== VRK3 (Serine/threonine-protein kinase VRK3), Homo sapiens [Q8IV63] ==

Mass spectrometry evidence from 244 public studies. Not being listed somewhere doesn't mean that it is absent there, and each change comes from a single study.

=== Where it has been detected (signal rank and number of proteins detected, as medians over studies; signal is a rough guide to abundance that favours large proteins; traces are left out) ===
Merkel cell carcinoma xenograft tumor (Homo sapiens with Mus musculus)  rank 2300 of 11000 (1 study)
sperm  rank 1300 of 2600 (7 studies, 710 to 1600)
KM12 cells  rank 2100 of 6700 (1 study)
OPM-2 cells  rank 2400 of 8100 (1 study)
vertebra bone marrow  rank 2100 of 5400 (1 study)
CD4+ T cells  rank 2500 of 7700 (2 studies, 2200 to 2900)
NCI-H660 cells  rank 3000 of 9500 (1 study)
T-REx-293 cells  rank 3200 of 8900 (1 study)
HMy2.C1R cells  rank 3000 of 7700 (1 study)
T-ALL cells  rank 3000 of 7500 (1 study)
VL-17A cells  rank 2700 of 6100 (1 study)
JJN-3 cells  rank 3200 of 8400 (1 study)
LNCaP cells  rank 3300 of 8800 (1 study)
22Rv1 cells  rank 2400 of 4200 (4 studies, 1700 to 3600)
TEX cells  rank 3000 of 6800 (1 study)
pelvis bone marrow  rank 2700 of 5500 (1 study)
Flp-In 293 cells  rank 3200 of 7700 (1 study)
LP-1 cells  rank 3400 of 8100 (1 study)
MM.1S cells  rank 3200 of 6900 (4 studies, 2900 to 3800)
iPSC-derived cardiomyocytes  rank 4000 of 11000 (1 study)
Flp-In T-REx 293 cells  rank 3500 of 8300 (1 study)
naive T cells  rank 2900 of 5400 (1 study)
NALM-6 cells  rank 3500 of 8100 (1 study)
OCI-Ly1 cells  rank 3500 of 7900 (1 study)
iPSC-derived macrophages  rank 3400 of 7200 (2 studies, 2300 to 4400)
blood neutrophils  rank 2400 of 3600 (4 studies, 1700 to 3400)
RC-K8 cells  rank 3500 of 7800 (1 study)
HAP1 cells  rank 3700 of 8600 (3 studies, 3100 to 4600)
MEG-01 cells  rank 3500 of 7300 (2 studies, 2800 to 4300)
Ramos cells  rank 3400 of 6700 (2 studies, 3200 to 3600)
K562 cells  rank 3500 of 7300 (11 studies, middle half 3200 to 3700)
HEK293 Flp-In cells  rank 3900 of 8400 (1 study)
urothelial cells (Homo sapiens with BK polyomavirus)  rank 3700 of 7500 (1 study)
medulloblastoma  rank 3800 of 8200 (1 study)
acute myeloid leukemia cells  rank 2800 of 4300 (1 study)
MV4-11 cells  rank 3600 of 7000 (4 studies, 1900 to 4200)
urothelial cells  rank 3700 of 7500 (1 study)
medulloblastoma tumor  rank 3900 of 8300 (1 study)
QBI-293 cells  rank 3600 of 7000 (1 study)
CD34+ hematopoietic stem/progenitor cells  rank 3600 of 7000 (1 study)
Ishikawa cells  rank 3600 of 6800 (1 study)
Jurkat cells  rank 3600 of 6700 (10 studies, middle half 3100 to 4100)
HL-60 cells  rank 3300 of 5500 (2 studies, 2800 to 3700)
MOLT-4 cells  rank 3500 of 6100 (1 study)
PC-3 cells  rank 3900 of 7700 (2 studies, 3400 to 4400)
THP-1 cells  rank 3500 of 6100 (5 studies, 3200 to 4500)
peripheral blood mononuclear cells  rank 3300 of 5500 (2 studies, 3100 to 3500)
kidney organoids  rank 2900 of 4200 (1 study)
testis  rank 3500 of 5700 (1 study)
AML cells  rank 3600 of 6000 (1 study)
NCI-H929 cells  rank 4300 of 8500 (1 study)
HEK293 cells  rank 4100 of 7600 (16 studies, middle half 3700 to 4500)
U937 cells  rank 3900 of 6800 (2 studies, 3800 to 4000)
SW1463 cells  rank 4400 of 8600 (1 study)
peripheral blood leukemia cells  rank 3600 of 5700 (2 studies, 3200 to 3900)
neutrophils  rank 3400 of 5000 (1 study)
breast tumor  rank 3200 of 4600 (1 study)
HEK293T cells  rank 4100 of 7600 (13 studies, middle half 3600 to 4600)
memory T cells  rank 3500 of 5500 (1 study)
renal proximal tubular epithelial cells  rank 4200 of 7500 (1 study)
KM12SM cells  rank 3900 of 6700 (1 study)
renal proximal tubular epithelial cells (Homo sapiens with BK polyomavirus)  rank 4200 of 7500 (1 study)
OV231 cells  rank 4100 of 7200 (1 study)
pelvis  rank 3600 of 5400 (1 study)
bone marrow plasma cells  rank 3700 of 5900 (1 study)
intestinal organoid monolayers (Homo sapiens with microbial community)  rank 3900 of 6300 (1 study)
SKOV3-IP1 cells  rank 3900 of 6300 (1 study)
tonsil  rank 3500 of 5000 (1 study)
A549 cells  rank 4100 of 6900 (4 studies, 2900 to 4800)
HMC3 cells  rank 4400 of 8100 (2 studies, 3200 to 5600)
AsPC-1 cells  rank 4000 of 6700 (1 study)
pancreas  rank 3600 of 5400 (2 studies, 3000 to 4300)
K029A cells  rank 4100 of 6600 (1 study)
peripheral blood AML blasts  rank 3700 of 5500 (1 study)
KM12C cells  rank 4200 of 6800 (1 study)
prostate cancer cells  rank 5100 of 9600 (1 study)
colorectal cancer organoids  rank 4100 of 6400 (1 study)
lymphoma cell lines  rank 4900 of 9100 (1 study)
U1 cells (Homo sapiens with Human immunodeficiency virus 1)  rank 4200 of 6400 (1 study)
D283 Med cells  rank 5100 of 9600 (1 study)
neural stem cells  rank 4800 of 8400 (2 studies, 4700 to 4800)
vertebra  rank 4000 of 5700 (1 study)
CD8+ CAR-T cells  rank 4200 of 6400 (1 study)
KYSE-270 cells  rank 4800 of 8300 (1 study)
Huh7 cells  rank 4800 of 8200 (5 studies, 4100 to 4900)
Calu-3 cells  rank 4600 of 7400 (2 studies, 4300 to 4900)
telencephalic organoids  rank 4100 of 5900 (1 study)
Caco-2 cells  rank 4600 of 7400 (1 study)
leukemic stem/progenitor cells  rank 4700 of 7800 (1 study)
COR-L24 cells  rank 4900 of 8500 (1 study)
Caco-2 cells (Homo sapiens with Severe acute respiratory syndrome coronavirus 2)  rank 4600 of 7400 (1 study)
293T cells (Homo sapiens with Severe acute respiratory syndrome coronavirus 2)  rank 4700 of 7600 (1 study)
293T cells  rank 4700 of 7600 (1 study)
exocrine pancreas  rank 4400 of 6700 (1 study)
VCaP cells  rank 4500 of 7100 (1 study)
induced pluripotent stem cells  rank 4800 of 7900 (6 studies, 3800 to 5800)
Calu-3 cells (Homo sapiens with Severe acute respiratory syndrome coronavirus 2)  rank 4700 of 7500 (2 studies, 4500 to 5000)
THP-1 macrophages  rank 4600 of 7100 (1 study)
MDA-MB-231 cells  rank 5300 of 9400 (1 study)
HT-29 cells  rank 5300 of 9400 (2 studies, 4200 to 6400)
LNCaP AI cells  rank 4500 of 6700 (1 study)
Huh7 cells (Homo sapiens with Severe acute respiratory syndrome coronavirus 2)  rank 4800 of 7600 (1 study)
colon organoids  rank 4800 of 7500 (1 study)
embryonic stem cells  rank 5200 of 8900 (3 studies, 4000 to 5800)
foreskin fibroblasts  rank 5200 of 8800 (1 study)
HCT116 cells  rank 5100 of 8300 (5 studies, 3900 to 5900)
SK-MEL-28 cells  rank 5800 of 11000 (1 study)
mobilized peripheral blood CD34+ cells  rank 5100 of 8300 (1 study)
MCF-7 cells  rank 4900 of 7800 (5 studies, 3700 to 5400)
skin tumor  rank 4500 of 6500 (1 study)
cerebral organoids  rank 5000 of 7800 (1 study)
gastric cancer cell lines  rank 4900 of 7500 (1 study)
SW480 cells  rank 5200 of 8500 (3 studies, 4300 to 6300)
THP-1 macrophages (Homo sapiens with Vaccinia virus)  rank 4800 of 7200 (1 study)
trophectoderm-like cells  rank 5300 of 8600 (1 study)
LS1034 cells  rank 5100 of 7900 (1 study)
SU.86.86 cells  rank 5100 of 7900 (1 study)
U2OS cells  rank 5100 of 7700 (2 studies, 4900 to 5200)
MFM223 and MDA-MB-231 cells  rank 4800 of 6900 (1 study)
NCI-H1568 cells  rank 4900 of 7200 (1 study)
BT-20 cells  rank 5200 of 8100 (1 study)
glioma stem cells  rank 5400 of 8500 (2 studies, 4600 to 6200)
HepG2 cells  rank 5400 of 8300 (4 studies, 2800 to 6100)
SEM cells  rank 5300 of 8100 (1 study)
embryoid bodies  rank 5800 of 9500 (1 study)
iPSC-derived retinal pigment epithelium  rank 5200 of 7600 (1 study)
SH-SY5Y cells  rank 5900 of 9500 (2 studies, 5500 to 6200)
OVCAR-3 cells  rank 5700 of 8700 (2 studies, 4600 to 6800)
MIA PaCa-2 cells  rank 5800 of 8600 (1 study)
MDA-MB-468 cells  rank 6500 of 11000 (1 study)
LS180 cells  rank 6600 of 11000 (1 study)
PSN1 cells  rank 6100 of 8900 (1 study)
colorectal tumor  rank 6700 of 10000 (1 study)
1321N1 cells  rank 7000 of 11000 (1 study)

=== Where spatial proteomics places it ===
mitochondrion (UniProt gives nucleus and cytoplasm)  NCI-H1568 cells, NCI-H1975 cells
nucleus  NCI-H2009 cells
endoplasmic reticulum (UniProt gives nucleus and cytoplasm)  HEK293 cells

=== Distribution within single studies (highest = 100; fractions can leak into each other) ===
haematopoietic and lymphoid cancer cell lines 100, prostate cancer cell lines 55, liver cancer cell lines 54, large intestine cancer cell lines 47, down to thyroid cancer cells 24
MDA-MB-453 cells 100, HCC1599 cells 57, SUM185PE cells 44, HCC1937 cells 43, down to BT-549 cells 37
P12-ICHIKAWA cells 100, HPB-ALL cells 82, MOLT-14 cells 78, MOLT-13 cells 78, down to TALL-104 cells 41
Jurkat cells 100, HEK293T cells 50, SK-N-AS cells 21, CAL-33 cells 11
fractions of neural stem cells: nucleus 100, whole 14, cytosol 14

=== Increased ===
22Rv1 prostate cancer cells vs benign RWPE-1 cells, both in MEM [human 22Rv1 prostate cancer cells vs human RWPE-1 benign prostate epithelial cells]: 2.9-fold (n=3)
TGS1 knockdown vs control shRNA [human acute myeloid leukaemia cells]: 1.5-fold (n=3)
embryoid body differentiation vs undifferentiated stem cells [embryoid bodies differentiated from human HS980 embryonic stem cells vs human HS980 embryonic stem cells]: 1.3-fold (n=3)
heat shock vs control [crude chromatin fraction of human HEK293 cells]: 3.1-fold (n=3)
heat shock followed by recovery vs control [crude chromatin fraction of human HEK293 cells]: 2.8-fold (n=3)
MERS-CoV infection (24 h) vs mock [human Huh7 hepatoma cells]: 1.6-fold (n=3)
iPSC 201B7 vs parental dermal fibroblasts [human induced pluripotent stem cells 201B7 vs human dermal fibroblasts HDF1388 in culture]: 6-fold (n=3)
large cell neuroendocrine carcinoma vs adenocarcinoma [early-stage non-small cell lung cancer tumours]: 1.3-fold (n=10)
STARD7 shRNA knockdown vs control shRNA [human MCF7 breast cancer cells]: 1.7-fold (n=3)
long-term estrogen deprivation vs parental regular medium [human MCF7 breast cancer cells]: 1.5-fold (n=3)
hydroxychloroquine vs water control [human MIA PaCa-2 pancreatic cancer cells]: quantified only in HCQ (n=3)
PC3 prostate cancer cells vs benign RWPE-1 cells, both in MEM [human PC3 prostate cancer cells vs human RWPE-1 benign prostate epithelial cells]: 2.5-fold (n=3)
signet ring carcinoma cells vs non-cancerous epithelial cells [laser-microdissected cells from formalin-fixed prostate tissue of a patient with signet ring cell carcinoma]: 2.6-fold (n=3)
differentiated vs undifferentiated, wild type [human SH-SY5Y neuroblastoma cells]: quantified only in Diff WT (n=3)
retinoic acid in 10% FBS for 6 days vs undifferentiated [human SH-SY5Y neuroblastoma cells]: quantified only in high RA d6 (n=3)
retinoic acid then retinoic acid plus TPA in 10% FBS for 6 days vs undifferentiated [human SH-SY5Y neuroblastoma cells]: quantified only in high RA/TPA d6 (n=3)
2% DMSO vs N2B27 medium without DMSO [human naive pluripotent stem cells differentiated in 2D culture toward trophectoderm]: 1.6-fold
H2O2 (60 min) vs untreated [chromatin fraction of human U2OS cells]: 1.8-fold (n=4)

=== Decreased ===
long-term zinc treatment vs untreated [human 22Rv1 prostate cancer cells]: 1.9-fold (n=3)
PeS-9 (4 µM, 48 h) vs DMSO vehicle [human 22Rv1 prostate cancer cells]: 1.8-fold (n=3)
EBV infection (4 days) vs uninfected [primary B cells isolated from human peripheral blood and cultured]: 1.8-fold (n=3)
EBV infection (7 days) vs uninfected [primary B cells isolated from human peripheral blood and cultured]: 1.8-fold (n=3)
EBV infection (14 days) vs uninfected [primary B cells isolated from human peripheral blood and cultured]: 2.2-fold (n=3)
20 µM E2 vs untreated [human BT474 breast cancer cells]: 1.8-fold (n=4)
STBD1 siRNA knockdown vs control siRNA [human clear cell renal cell carcinoma (ccRCC) cell line cells]: 1.8-fold (n=3)
TGFB1 (10 ng/mL, 48 h) vs untreated [human HCCLM3 hepatocellular carcinoma cells]: 2.3-fold (n=3)
CB039 (24 h) vs DMSO [human HCT-116 colon cancer cells]: 1.8-fold (n=4)
COX6B1 knockout vs wild type [human HEK293 cells]: 1.7-fold (n=3)
sodium butyrate plus IL-5 (5 days) vs undifferentiated [human HL-60 clone 15 cells]: 1.5-fold (n=4)
PHD2 and GSTP1 double knockout vs control [human HT29 colorectal cancer cells]: 1.5-fold (n=3)
replicative senescent vs proliferative [total lysate of human IMR90 lung fibroblasts]: 1.6-fold (n=4)
Inflachromene (5 days) vs untreated [proliferative early-passage human IMR90 lung fibroblasts]: 2.1-fold (n=3)
DMAG-17 (3 days) vs untreated [proliferative early-passage human IMR90 lung fibroblasts]: 3.2-fold (n=3)
day 1 vs day 0 of neuronal differentiation [H9 human embryonic stem cells differentiating into induced neurons by NGN2 induction]: 1.4-fold (n=2)
day 2 vs day 0 of neuronal differentiation [H9 human embryonic stem cells differentiating into induced neurons by NGN2 induction]: 1.3-fold (n=2)
day 4 vs day 0 of neuronal differentiation [H9 human embryonic stem cells differentiating into induced neurons by NGN2 induction]: 1.4-fold (n=2)
day 6 vs day 0 of neuronal differentiation [H9 human embryonic stem cells differentiating into induced neurons by NGN2 induction]: 1.4-fold (n=2); this study has 3 more such comparisons
day 7 of neuronal induction vs undifferentiated iPSCs [human iPSC-derived cells carrying doxycycline-inducible NGN2, cultured feeder-free]: 1.7-fold (n=3)
day 60 vs day 5 of maturation, cTnC D65A mutant [human iPSC-derived cardiomyocytes]: quantified only in D65A day 5 (n=3)
day 17 of differentiation vs day 0 [human induced pluripotent stem cells differentiated into keratinocytes in culture]: 1.9-fold (n=5)
day 7 of neuronal differentiation vs undifferentiated iPSCs [human KOLF2.1J iPSCs differentiated into neurons in culture]: 2.8-fold (n=5)
chronic BRAF-inhibitor resistant vs parental, both DMSO-treated [human K029A melanoma cells]: 1.4-fold (n=3)
heat shock (0 h recovery) vs mock shock [NP-40-soluble proteins of human K562 cells]: 1.3-fold (n=3)
heat shock (1 h recovery) vs mock shock [NP-40-soluble proteins of human K562 cells]: 1.4-fold (n=3)
compound T (48 h) vs DMSO [human LNCaP cells]: 1.5-fold (n=3)
palbociclib (7 days) vs DMSO, in serum-containing medium [human MDA-MB-231 breast cancer cells]: 1.3-fold (n=2)
palbociclib (7 days) vs DMSO, serum-free medium for the last 24 h [human MDA-MB-231 breast cancer cells]: 1.4-fold (n=3)
radioresistant vs parental (radiosensitive) [human MDA-MB-231 triple-negative breast cancer cells]: 3.3-fold (n=3)
IFN-γ (48 h) vs no IFN-γ, both with PTP4A1 siRNA [human NCI-H1944 lung adenocarcinoma cells]: 1.4-fold (n=3)
wheldone (1 µM, 24 h) vs DMSO [human OV231 ovarian cancer cells]: 1.7-fold (n=3)
RMC-7977 (168 h) vs DMSO [human PANC-1 pancreatic cancer cells]: 1.6-fold (n=3)
day 59 duct-like organoids vs day 13 pancreatic progenitors [pancreatic cells differentiated in vitro from human embryonic stem cell line HUES8]: 1.3-fold (n=3)
compound T (48 h) vs DMSO [human PC3 cells]: 1.7-fold (n=3)
β-boswellic acid (50 µM, 48 h) vs untreated [human PC-3 prostate cancer cells]: 1.7-fold (n=3)
day 8 vs day 0 of neuronal induction, 2D culture [human ReNcell neural stem cells differentiated into neurons]: 1.5-fold (n=2)
day 18 vs day 0 of neuronal induction, 3D culture [human ReNcell neural stem cells differentiated into neurons]: 1.4-fold (n=2)
differentiation for 10 days vs undifferentiated, wild type [human SH-SY5Y neuroblastoma cells]: 1.8-fold (n=3)
SW620 vs SW480 cells [human SW620 colorectal adenocarcinoma cells vs human SW480 colorectal adenocarcinoma cells]: 1.4-fold (n=3)

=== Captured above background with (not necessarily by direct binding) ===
anti-SND1 pull-down vs IgG, SARS-CoV-2 infected cells [co-immunoprecipitations from human A549-ACE2 cells]: 2.3-fold (n=2)
IQGAP3 promoter region 1 DNA pull-down vs control pull-down [biotinylated DNA pull-downs from nuclear extracts of human glioblastoma stem cells]: 11-fold (n=2)
IQGAP3 promoter region 2 DNA pull-down vs control pull-down [biotinylated DNA pull-downs from nuclear extracts of human glioblastoma stem cells]: 11-fold (n=2)
GFP-FIP200 pull-down vs GFP alone, complete medium [GFP-Trap pull-downs from doxycycline-induced human Flp-In T-REx 293 cells]: 12-fold (n=3)
GFP-FIP200 pull-down vs GFP alone, EBSS starvation for 2 h [GFP-Trap pull-downs from doxycycline-induced human Flp-In T-REx 293 cells]: 5.3-fold (n=3)
APEX2-lamin A fusion vs free APEX2 [streptavidin pull-downs of biotinylated proteins from live human HEK293T cells expressing APEX2 constructs]: 3.3-fold (n=4)
VPS72 antibody IP vs GFP antibody IP [native mononucleosome chromatin immunoprecipitates from human HEK293T cells]: quantified only in VPS72 IP (n=2)
StcE E447D pull-down vs unenriched lysate [StcE E447D mucin pull-downs from human K562 leukemia cell lysate vs human K562 leukemia cell lysate]: 7.3-fold (n=3)

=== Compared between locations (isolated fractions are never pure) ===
nucleus vs cytosol, resting cells [Homo sapiens CD4+ T cells]: 7.3-fold higher (n=3)
FOXJ1-positive vs FOXJ1-negative epithelium [laser-microdissected epithelial cells from human fallopian tube lesions and high-grade serous carcinoma]: 2.5-fold higher (n=25)
nuclear fraction vs cytoplasmic fraction [Homo sapiens HEK293F cells]: 2.4-fold higher (n=4)
hiPS cells vs HEK293 cells, both carrying inducible KRAB-dCas9 [Homo sapiens]: 7.5-fold lower (n=3)
nucleus vs whole cell input [human neural stem cells]: 6.4-fold higher (n=4)
nucleus vs cytosol [human neural stem cells]: 7.1-fold higher (n=4)
PC3 vs 22RV1 cells, both vehicle controls in full medium [Homo sapiens]: 3.4-fold lower (n=2)
skull vs pelvis [Homo sapiens]: 1.8-fold lower (n=15)

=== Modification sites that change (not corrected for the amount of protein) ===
S115 and/or S122 phosphorylation (Q8IV63): orthochromatic stage vs polychromatophilic stage [FACS-sorted erythroid cells from in vitro differentiation of human CD34+ hematopoietic stem and progenitor cells]: 2.5-fold lower (n=4)
S122 phosphorylation (Q8IV63): 30 min anti-IgM stimulation vs unstimulated, both with DMSO solvent [human BL-2 Burkitt lymphoma cells]: 1.5-fold lower (n=2)
S129 phosphorylation (Q8IV63): vvDD-IL2 vaccinia virus infection vs mock [human PANC-1 pancreatic carcinoma cells]: 1.4-fold lower (n=4)
S129 phosphorylation (Q8IV63): 4 days vs 0 min of differentiation [human pluripotent stem cells differentiating into cerebral organoids]: 1.9-fold lower (n=4)
S129 phosphorylation (Q8IV63): 8 days vs 0 min of differentiation [human pluripotent stem cells differentiating into cerebral organoids]: 1.8-fold lower (n=4)
S136 phosphorylation (Q8IV63): MRTX1257 (24 h) vs DMSO [human NCI-H358 lung cancer cells]: 1.6-fold lower (n=4)
S136 phosphorylation (Q8IV63): activation for 6 h vs unstimulated [human Jurkat T cells]: 2-fold lower (n=3)
S136 phosphorylation (Q8IV63): MRTX1257 (24 h) vs DMSO [human MIA PaCa-2 pancreatic cancer cells]: 1.7-fold lower (n=4)
S136 phosphorylation (Q8IV63): vvDD-IL2 vaccinia virus infection vs mock [human PANC-1 pancreatic carcinoma cells]: 2.5-fold lower (n=4)
S136 phosphorylation (Q8IV63): 8 days vs 0 min of differentiation [human pluripotent stem cells differentiating into cerebral organoids]: 1.3-fold lower (n=4)
S55 phosphorylation (Q8IV63): orthochromatic stage vs polychromatophilic stage [FACS-sorted erythroid cells from in vitro differentiation of human CD34+ hematopoietic stem and progenitor cells]: 4.3-fold lower (n=4)
S55 phosphorylation (Q8IV63): activation for 6 h vs unstimulated [human Jurkat T cells]: 1.6-fold higher (n=3)
S59 phosphorylation (Q8IV63): SARS-CoV-2 infection (24 h) vs mock [human A549-ACE2 cells]: 1.6-fold lower (n=3)
S59 phosphorylation (Q8IV63): orthochromatic stage vs polychromatophilic stage [FACS-sorted erythroid cells from in vitro differentiation of human CD34+ hematopoietic stem and progenitor cells]: 4.9-fold lower (n=4)
S59 phosphorylation (Q8IV63): vvDD-IL2 vaccinia virus infection vs mock [human PANC-1 pancreatic carcinoma cells]: 1.3-fold lower (n=4)
S59 phosphorylation (Q8IV63): DYRK1B-SFB overexpression (doxycycline, 36 h) vs DYRK1B control line [human RPE1 epithelial cells]: 1.5-fold lower (n=2)
S59 phosphorylation (Q8IV63): DYRK1A(WT)-SFB overexpression vs parental [human RPE-1 retinal pigment epithelial cells]: 2.3-fold lower (n=4)
S59 phosphorylation (Q8IV63): kinase-dead DYRK1A(K188R)-SFB vs wild-type DYRK1A-SFB overexpression [human RPE-1 retinal pigment epithelial cells]: 2-fold higher (n=4)
S59 phosphorylation (Q8IV63): LB-100 (4 µM, 12 h) vs untreated [human SW-480 colorectal adenocarcinoma cells]: 1.8-fold lower (n=4)
S71 phosphorylation (Q8IV63): 30 min anti-IgM stimulation vs unstimulated, both with DMSO solvent [human BL-2 Burkitt lymphoma cells]: 1.3-fold lower (n=2)
S82 phosphorylation (Q8IV63): cisplatin for 24 h vs untreated, V5-CT45 cells [human OVCAR5 ovarian cancer cells]: 2.7-fold higher (n=4)
S82 and/or S83 phosphorylation (Q8IV63): okadaic acid vs untreated [human retinal pigment epithelial cells]: 1.5-fold lower (n=3)
S83 phosphorylation (Q8IV63): cisplatin for 24 h vs untreated, V5-CT45 cells [human OVCAR5 ovarian cancer cells]: 1.9-fold higher (n=4)
S83 phosphorylation (Q8IV63): copanlisib plus subasumstat (24 h) vs vehicle control (24 h) [human pancreatic ductal adenocarcinoma cells]: 1.7-fold higher (n=3)
S83 phosphorylation (Q8IV63): DYRK1B-SFB overexpression (doxycycline, 36 h) vs DYRK1B control line [human RPE1 epithelial cells]: 1.9-fold lower (n=2)
T126 phosphorylation (Q8IV63): DYRK1A(WT)-SFB overexpression vs parental [human RPE-1 retinal pigment epithelial cells]: 4.3-fold lower (n=4)
T126 phosphorylation (Q8IV63): kinase-dead DYRK1A(K188R)-SFB vs wild-type DYRK1A-SFB overexpression [human RPE-1 retinal pigment epithelial cells]: 4.1-fold higher (n=4)
T58 phosphorylation (Q8IV63): cisplatin for 24 h vs untreated, V5 control cells [human OVCAR5 ovarian cancer cells]: 2.4-fold higher (n=4)
T58 phosphorylation (Q8IV63): cisplatin for 24 h vs untreated, V5-CT45 cells [human OVCAR5 ovarian cancer cells]: 2.4-fold higher (n=4)